**At5g26760 – Putative RNA polymerase II subunit B1 CTD phosphatase RPAP2 homolog in Arabidopsis thaliana**

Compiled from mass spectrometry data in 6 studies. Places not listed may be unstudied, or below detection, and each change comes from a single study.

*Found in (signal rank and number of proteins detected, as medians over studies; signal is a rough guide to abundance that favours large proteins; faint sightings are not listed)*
cell suspension culture | #1700 of 4800 (1 study)
seedling | #3500 of 6000 (2 studies, 2700 to 4200)
whole plant | #7200 of 10000 (1 study)

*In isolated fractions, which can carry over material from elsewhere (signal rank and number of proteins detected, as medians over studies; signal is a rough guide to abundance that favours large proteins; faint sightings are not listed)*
cell suspension culture, soluble fraction | #1700 of 6000 (1 study)

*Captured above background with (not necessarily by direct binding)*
BIN2-YFP-TurboID vs YFP-YFP-TurboID proximity labeling, in transgenic Arabidopsis thaliana seedlings expressing TurboID fusions, grown 16 days on 14N or 15N medium: 21-fold (n=2)